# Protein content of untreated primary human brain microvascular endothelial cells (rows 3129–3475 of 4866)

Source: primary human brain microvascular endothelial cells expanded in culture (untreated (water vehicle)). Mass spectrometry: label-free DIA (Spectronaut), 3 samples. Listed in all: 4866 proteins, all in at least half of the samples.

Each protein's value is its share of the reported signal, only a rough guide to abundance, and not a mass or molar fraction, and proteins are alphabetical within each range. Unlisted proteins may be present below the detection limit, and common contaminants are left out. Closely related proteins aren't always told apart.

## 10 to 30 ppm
ABCB6 – ATP-binding cassette sub-family B member 6
ABRACL – Costars family protein ABRACL
ACAP1 – Arf-GAP with coiled-coil, ANK repeat and PH domain-containing protein 1
ACSF3 – Malonate--CoA ligase ACSF3, mitochondrial
ACTR10 – Actin-related protein 10
AGAP3 – Arf-GAP with GTPase, ANK repeat and PH domain-containing protein 3
AHCYL1 – S-adenosylhomocysteine hydrolase-like protein 1
AHR – Aryl hydrocarbon receptor
AKAP13 – A-kinase anchor protein 13
AKT1S1 – Proline-rich AKT1 substrate 1
ALDH1A3 – Retinaldehyde dehydrogenase 3
AMFR – E3 ubiquitin-protein ligase AMFR
AMPH – Amphiphysin
ANAPC4 – Anaphase-promoting complex subunit 4
ANO6 – Anoctamin-6
AP1G2 – AP-1 complex subunit gamma-like 2
APOE – Apolipoprotein E
ARHGAP31 – Rho GTPase-activating protein 31
ARHGAP35 – Rho GTPase-activating protein 35
ARHGEF10 – Rho guanine nucleotide exchange factor 10
ARID1A – AT-rich interactive domain-containing protein 1A
ARL6IP4 – ADP-ribosylation factor-like protein 6-interacting protein 4
ARMC1 – Armadillo repeat-containing protein 1
ARMCX1 – Armadillo repeat-containing X-linked protein 1
ASPM – Abnormal spindle-like microcephaly-associated protein
ASPSCR1 – Tether containing UBX domain for GLUT4
ATAD1 – Outer mitochondrial transmembrane helix translocase
ATE1 – Arginyl-tRNA--protein transferase 1
ATG5 – Autophagy protein 5
ATL2 – Atlastin-2
ATP11B – Phospholipid-transporting ATPase IF
ATP6V0A2 – V-type proton ATPase 116 kDa subunit a 2
B4GALT7 – Beta-1,4-galactosyltransferase 7
BAP18
BAZ1A – Bromodomain adjacent to zinc finger domain protein 1A
BCKDK – Branched-chain alpha-ketoacid dehydrogenase kinase
BGN – Biglycan
BIN3 – Bridging integrator 3
BMP2K – BMP-2-inducible protein kinase
BNIP1 – Vesicle transport protein SEC20
BPGM – Bisphosphoglycerate mutase
BROX – BRO1 domain-containing protein BROX
BST2 – Bone marrow stromal antigen 2
C3orf58
CAB39L – Calcium-binding protein 39-like
CANT1 – Soluble calcium-activated nucleotidase 1
CARS2 – Probable cysteine--tRNA ligase, mitochondrial
CASK – Peripheral plasma membrane protein CASK
CCDC43 – Coiled-coil domain-containing protein 43
CCZ1B/CCZ1 – Vacuolar fusion protein CCZ1 homolog B
CDC123 – Translation initiation factor eIF2 assembly protein
CDH13 – Cadherin-13
CDK5 – Cyclin-dependent kinase 5
CHMP2B – Charged multivesicular body protein 2b
CHMP4A – Charged multivesicular body protein 4a
CHRAC1 – Chromatin accessibility complex protein 1
CHST14 – Carbohydrate sulfotransferase 14
CLASP2 – CLIP-associating protein 2
CLCC1 – Chloride channel CLIC-like protein 1
CLPTM1L – Lipid scramblase CLPTM1L
CNPY3 – Protein canopy homolog 3
COA7 – Cytochrome c oxidase assembly factor 7
COG4 – Conserved oligomeric Golgi complex subunit 4
COG6 – Conserved oligomeric Golgi complex subunit 6
COIL – Coilin
COL4A3BP
COMMD9 – COMM domain-containing protein 9
CRYL1 – Lambda-crystallin homolog
CTDP1 – RNA polymerase II subunit A C-terminal domain phosphatase
CTU2 – Cytoplasmic tRNA 2-thiolation protein 2
CUL4A – Cullin-4A
CWC15 – Spliceosome-associated protein CWC15 homolog
CWC22 – Pre-mRNA-splicing factor CWC22 homolog
DCAF7 – DDB1- and CUL4-associated factor 7
DIEXF
DLGAP4 – Disks large-associated protein 4
DNASE1L1 – Deoxyribonuclease-1-like 1
DNTTIP2 – Deoxynucleotidyltransferase terminal-interacting protein 2
DOCK5 – Dedicator of cytokinesis protein 5
DYNLT1 – Dynein light chain Tctex-type 1
ECD – Protein ecdysoneless homolog
EDC3 – Enhancer of mRNA-decapping protein 3
EDEM3 – ER degradation-enhancing alpha-mannosidase-like protein 3
EEFSEC – Selenocysteine-specific elongation factor
EFHD1 – EF-hand domain-containing protein D1
EFNB1 – Ephrin-B1
EIF2B5 – Translation initiation factor eIF2B subunit epsilon
ELMO1 – Engulfment and cell motility protein 1
ELP2 – Elongator complex protein 2
EMC8 – ER membrane protein complex subunit 8
EML2 – Echinoderm microtubule-associated protein-like 2
EPM2AIP1 – EPM2A-interacting protein 1
ERBIN – Erbin
ERCC2 – General transcription and DNA repair factor IIH helicase subunit XPD
ERI1 – 3'-5' exoribonuclease 1
EXOSC1 – Exosome complex component CSL4
EXT2 – Exostosin-2
FAM114A2 – Protein FAM114A2
FAM118B – Protein FAM118B
FAM50A – Protein FAM50A
FASTKD2 – FAST kinase domain-containing protein 2, mitochondrial
FBN2 – Fibrillin-2
FBXL18 – F-box/LRR-repeat protein 18
FKBP15 – FK506-binding protein 15
FRG1 – Protein FRG1
FXN – Frataxin, mitochondrial
FXR2 – RNA-binding protein FXR2
GALK2 – N-acetylgalactosamine kinase
GATD1 – Glutamine amidotransferase-like class 1 domain-containing protein 1
GBP2 – Guanylate-binding protein 2
GCDH – Glutaryl-CoA dehydrogenase, mitochondrial
GGCX – Vitamin K-dependent gamma-carboxylase
GINS1 – DNA replication complex GINS protein PSF1
GLTP – Glycolipid transfer protein
GOLPH3L – Golgi phosphoprotein 3-like
GPHN – Gephyrin
GPKOW – G-patch domain and KOW motifs-containing protein
GUK1 – Guanylate kinase
GUSB – Beta-glucuronidase
H1F0
H1FX
HEXIM1 – Protein HEXIM1
HS2ST1 – Heparan sulfate 2-O-sulfotransferase 1
HSDL1 – Inactive hydroxysteroid dehydrogenase-like protein 1
HSPA2 – Heat shock-related 70 kDa protein 2
IKBKB – Inhibitor of nuclear factor kappa-B kinase subunit beta
INPP1 – Inositol polyphosphate 1-phosphatase
INPP5F – Phosphatidylinositide phosphatase SAC2
INTS10 – Integrator complex subunit 10
INTS11 – Integrator complex subunit 11
INTS4 – Integrator complex subunit 4
IRF3 – Interferon regulatory factor 3
ISOC2 – Isochorismatase domain-containing protein 2
JMJD6 – Bifunctional arginine demethylase and lysyl-hydroxylase JMJD6
KDM1A – Lysine-specific histone demethylase 1A
KEAP1 – Kelch-like ECH-associated protein 1
KIAA0391
KIF13A – Kinesin-like protein KIF13A
KIF4A – Chromosome-associated kinesin KIF4A
KRR1 – KRR1 small subunit processome component homolog
LACTB – Serine beta-lactamase-like protein LACTB, mitochondrial
LCLAT1 – Lysocardiolipin acyltransferase 1
LCMT1 – Leucine carboxyl methyltransferase 1
LDAH – Lipid droplet-associated hydrolase
LENG8 – Leukocyte receptor cluster member 8
LGALS8 – Galectin-8
LRCH3 – DISP complex protein LRCH3
LRSAM1 – E3 ubiquitin-protein ligase LRSAM1
LSM14A – Protein LSM14 homolog A
LTBP2 – Latent-transforming growth factor beta-binding protein 2
LYAR – Cell growth-regulating nucleolar protein
MAIP1 – m-AAA protease-interacting protein 1, mitochondrial
MAP2 – Microtubule-associated protein 2
MAP2K4 – Dual specificity mitogen-activated protein kinase kinase 4
MAP3K20 – Mitogen-activated protein kinase kinase kinase 20
MAP4K5 – Mitogen-activated protein kinase kinase kinase kinase 5
MAPRE3 – Microtubule-associated protein RP/EB family member 3
MECR – Enoyl-[acyl-carrier-protein] reductase, mitochondrial
MED17 – Mediator of RNA polymerase II transcription subunit 17
MED23 – Mediator of RNA polymerase II transcription subunit 23
METTL13 – eEF1A lysine and N-terminal methyltransferase
MFF – Mitochondrial fission factor
MFN2 – Mitofusin-2
MINPP1 – Multiple inositol polyphosphate phosphatase 1
MKI67 – Proliferation marker protein Ki-67
MLKL – Mixed lineage kinase domain-like protein
MPG – DNA-3-methyladenine glycosylase
MPHOSPH10 – U3 small nucleolar ribonucleoprotein protein MPP10
MPHOSPH8 – M-phase phosphoprotein 8
MRPS15 – Small ribosomal subunit protein uS15m
MRPS18A – Large ribosomal subunit protein mL66
MRPS35 – Small ribosomal subunit protein mS35
MRPS36
MRPS5 – Small ribosomal subunit protein uS5m
MTFP1 – Mitochondrial fission process protein 1
MTMR2 – Phosphatidylinositol-3,5-bisphosphate 3-phosphatase MTMR2
MUT
NAB2 – NGFI-A-binding protein 2
NAGA – Alpha-N-acetylgalactosaminidase
NCDN – Neurochondrin
NCK2 – Cytoplasmic protein NCK2
NDC80 – Kinetochore protein NDC80 homolog
NDE1 – Nuclear distribution protein nudE homolog 1
NDUFA7 – NADH dehydrogenase [ubiquinone] 1 alpha subcomplex subunit 7
NDUFAB1 – Acyl carrier protein, mitochondrial
NDUFAF3 – NADH dehydrogenase [ubiquinone] 1 alpha subcomplex assembly factor 3
NDUFB3 – NADH dehydrogenase [ubiquinone] 1 beta subcomplex subunit 3
NDUFB7 – NADH dehydrogenase [ubiquinone] 1 beta subcomplex subunit 7
NEDD4L – E3 ubiquitin-protein ligase NEDD4-like
NELFCD – Negative elongation factor C/D
NIF3L1 – NIF3-like protein 1
NIPSNAP3A – Protein NipSnap homolog 3A
NME7 – Nucleoside diphosphate kinase homolog 7
NMT2 – Glycylpeptide N-tetradecanoyltransferase 2
NOL10 – Nucleolar protein 10
NOL11 – Nucleolar protein 11
NOL4L – Nucleolar protein 4-like
NPM3 – Nucleoplasmin-3
NUBP1 – Cytosolic Fe-S cluster assembly factor NUBP1
NUCKS1 – Nuclear ubiquitous casein and cyclin-dependent kinase substrate 1
NUDT9 – ADP-ribose pyrophosphatase, mitochondrial
ODR4 – Protein odr-4 homolog
OSBPL5 – Oxysterol-binding protein-related protein 5
OSBPL8 – Oxysterol-binding protein-related protein 8
OTUD6B – Deubiquitinase OTUD6B
P2RX4 – P2X purinoceptor 4
PACS1 – Phosphofurin acidic cluster sorting protein 1
PARP14 – Protein mono-ADP-ribosyltransferase PARP14
PCID2 – PCI domain-containing protein 2
PDHX – Pyruvate dehydrogenase protein X component, mitochondrial
PDS5B – Sister chromatid cohesion protein PDS5 homolog B
PELO – Protein pelota homolog
PEX14 – Peroxisomal membrane protein PEX14
PEX3 – Peroxisomal biogenesis factor 3
PGGT1B – Geranylgeranyl transferase type-1 subunit beta
PI4KA – Phosphatidylinositol 4-kinase alpha
PIGU – GPI-anchor transamidase component PIGU
PIH1D1 – PIH1 domain-containing protein 1
PIN4 – Peptidyl-prolyl cis-trans isomerase NIMA-interacting 4
PLA2G4A – Cytosolic phospholipase A2
PLAT – Tissue-type plasminogen activator
PLCD1 – 1-phosphatidylinositol 4,5-bisphosphate phosphodiesterase delta-1
PNPLA8 – Calcium-independent phospholipase A2-gamma
POLR1A – DNA-directed RNA polymerase I subunit RPA1
POLR1B – DNA-directed RNA polymerase I subunit RPA2
POLR2I – DNA-directed RNA polymerase II subunit RPB9
POLR3A – DNA-directed RNA polymerase III subunit RPC1
POLR3C – DNA-directed RNA polymerase III subunit RPC3
PPIE – Peptidyl-prolyl cis-trans isomerase E
PPIG – Peptidyl-prolyl cis-trans isomerase G
PPIL4 – Peptidyl-prolyl cis-trans isomerase-like 4
PPP6R1 – Serine/threonine-protein phosphatase 6 regulatory subunit 1
PREB – Guanine nucleotide-exchange factor SEC12
PRKAG1 – 5'-AMP-activated protein kinase subunit gamma-1
PRMT3 – Protein arginine N-methyltransferase 3
PRPF39 – Pre-mRNA-processing factor 39
PRTFDC1 – Phosphoribosyltransferase domain-containing protein 1
PTPRJ – Receptor-type tyrosine-protein phosphatase eta
PUS10 – tRNA pseudouridine synthase Pus10
PYCARD – Apoptosis-associated speck-like protein containing a CARD
QPCTL – Glutaminyl-peptide cyclotransferase-like protein
RAB34
RAB3B – Ras-related protein Rab-3B
RABAC1 – Prenylated Rab acceptor protein 1
RBBP9 – Serine hydrolase RBBP9
RBFOX2 – RNA binding protein fox-1 homolog 2
RBM22 – Pre-mRNA-splicing factor RBM22
RBM26 – RNA-binding protein 26
RBMXL1 – RNA binding motif protein, X-linked-like-1
RDH14 – Retinol dehydrogenase 14
REPS1 – RalBP1-associated Eps domain-containing protein 1
RFC1 – Replication factor C subunit 1
RFK – Riboflavin kinase
RFT1 – Man(5)GlcNAc(2)-PP-dolichol translocation protein RFT1
RICTOR – Rapamycin-insensitive companion of mTOR
RILPL1 – RILP-like protein 1
RING1 – E3 ubiquitin-protein ligase RING1
RMDN1 – Regulator of microtubule dynamics protein 1
RNASEH2A – Ribonuclease H2 subunit A
RNF14 – E3 ubiquitin-protein ligase RNF14
RNF7 – RING-box protein 2
RNMT – mRNA cap guanine-N(7) methyltransferase
RRP1 – Ribosomal RNA processing protein 1 homolog A
RRP8 – Ribosomal RNA-processing protein 8
RTL8C
RWDD4 – RWD domain-containing protein 4
SCYL2 – SCY1-like protein 2
SDF4 – 45 kDa calcium-binding protein
SELENON – Selenoprotein N
SETDB1 – Histone-lysine N-methyltransferase SETDB1
SLAIN2 – SLAIN motif-containing protein 2
SLC12A9 – Solute carrier family 12 member 9
SLC17A5 – Sialin
SLC25A4 – ADP/ATP translocase 1
SMAD4 – Mothers against decapentaplegic homolog 4
SMAP – Small acidic protein
SMG1 – Serine/threonine-protein kinase SMG1
SPAG5 – Sperm-associated antigen 5
SPAG7 – Sperm-associated antigen 7
SPATS2 – Spermatogenesis-associated serine-rich protein 2
SPDL1 – Protein Spindly
SRP19 – Signal recognition particle 19 kDa protein
STAG2 – Cohesin subunit SA-2
STAM2 – Signal transducing adapter molecule 2
STARD13 – StAR-related lipid transfer protein 13
STEAP3 – Metalloreductase STEAP3
STK38 – Serine/threonine-protein kinase 38
STX5 – Syntaxin-5
SUGP2 – SURP and G-patch domain-containing protein 2
SURF1 – Surfeit locus protein 1
SVIP – Small VCP/p97-interacting protein
SYNE3 – Nesprin-3
TAOK2 – Serine/threonine-protein kinase TAO2
TATDN1 – Deoxyribonuclease TATDN1
TBRG4 – FAST kinase domain-containing protein 4
TCAF1 – TRPM8 channel-associated factor 1
TCAF2 – TRPM8 channel-associated factor 2
TDP1 – Tyrosyl-DNA phosphodiesterase 1
TFCP2 – Alpha-globin transcription factor CP2
TGFB1 – Transforming growth factor beta-1 proprotein
TGFBR2 – TGF-beta receptor type-2
THOC5 – THO complex subunit 5
THUMPD1 – THUMP domain-containing protein 1
TIMM21 – Mitochondrial import inner membrane translocase subunit Tim21
TIMM23/TIMM23B – Mitochondrial import inner membrane translocase subunit Tim23
TLE3 – Transducin-like enhancer protein 3
TMEM160 – Transmembrane protein 160
TMEM189
TNFAIP2 – Tumor necrosis factor alpha-induced protein 2
TNFRSF10B – Tumor necrosis factor receptor superfamily member 10B
TOX4 – TOX high mobility group box family member 4
TRAPPC2L – Trafficking protein particle complex subunit 2-like protein
TRIM26 – Tripartite motif-containing protein 26
TRIM3 – Tripartite motif-containing protein 3
TSEN34 – tRNA-splicing endonuclease subunit Sen34
TSNAX – Translin-associated protein X
TSPAN6 – Tetraspanin-6
TUBB2B – Tubulin beta-2B chain
TUBB4A – Tubulin beta-4A chain
TXLNG – Gamma-taxilin
UBA5 – Ubiquitin-like modifier-activating enzyme 5
UBL5 – Ubiquitin-like protein 5
UBR7 – Putative E3 ubiquitin-protein ligase UBR7
UBTD1 – Ubiquitin domain-containing protein 1
UBXN7 – UBX domain-containing protein 7
UHRF1 – E3 ubiquitin-protein ligase UHRF1
UPF2 – Regulator of nonsense transcripts 2
URB1 – Nucleolar pre-ribosomal-associated protein 1
USP4 – Ubiquitin carboxyl-terminal hydrolase 4
VAMP5 – Vesicle-associated membrane protein 5
VTI1B – Vesicle transport through interaction with t-SNAREs homolog 1B
VWA8 – von Willebrand factor A domain-containing protein 8
WDHD1 – WD repeat and HMG-box DNA-binding protein 1
WDR13 – WD repeat-containing protein 13
WDR55 – WD repeat-containing protein 55
WDR75 – WD repeat-containing protein 75
WRNIP1 – ATPase WRNIP1
XRCC4 – DNA repair protein XRCC4
YAP1 – Transcriptional coactivator YAP1
YIPF4 – Protein YIPF4
YTHDF3 – YTH domain-containing family protein 3
YY1 – Transcriptional repressor protein YY1
ZC3HC1 – Zinc finger C3HC-type protein 1
ZMIZ1 – Zinc finger MIZ domain-containing protein 1
ZMYND8 – MYND-type zinc finger-containing chromatin reader ZMYND8
ZNF292 – Zinc finger protein 292
ZNF598 – E3 ubiquitin-protein ligase ZNF598